Schizosaccharomyces pombe uch2, Ubiquitin carboxyl-terminal hydrolase 2

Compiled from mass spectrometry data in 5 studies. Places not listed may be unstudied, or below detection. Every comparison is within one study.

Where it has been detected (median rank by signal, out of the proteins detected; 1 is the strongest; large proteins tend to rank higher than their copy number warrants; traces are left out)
  cultured cells	no. 950 of 2400 (3 studies, 760 to 1100)

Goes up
  phosphate starvation for 12 h vs phosphate-replete medium [culture medium of Schizosaccharomyces pombe cells grown in defined synthetic medium for 12 h]: 2.4x (n=3)

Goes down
  thiamine (3 h, slp1 repression) vs no thiamine (3 h) [fission yeast p41-nmt1:slp1 cells grown in EMM]: 1.6x (n=4)

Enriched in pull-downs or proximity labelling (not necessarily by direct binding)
  Epe1-GFP pull-down vs untagged control [anti-GFP pull-downs from Schizosaccharomyces pombe cells]: 2.4x (n=3)